Fjoh_3882 SusC-like TonB-dependent receptor in Flavobacterium johnsoniae [A5FD25]

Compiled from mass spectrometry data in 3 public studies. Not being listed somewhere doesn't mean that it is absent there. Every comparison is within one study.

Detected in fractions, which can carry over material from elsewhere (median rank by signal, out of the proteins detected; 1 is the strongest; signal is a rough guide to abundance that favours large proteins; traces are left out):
- cultured cells, outer membrane: no. 55 of 1800 (1 study)
- cultured cells, membranes: no. 410 of 1800 (1 study)

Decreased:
- BamA depletion (aTC removed 6 h) vs BamA induced (with aTC) [membranes of Flavobacterium johnsoniae UW101 bamA depletion strain grown in CYE medium]: 4.7x (n=3)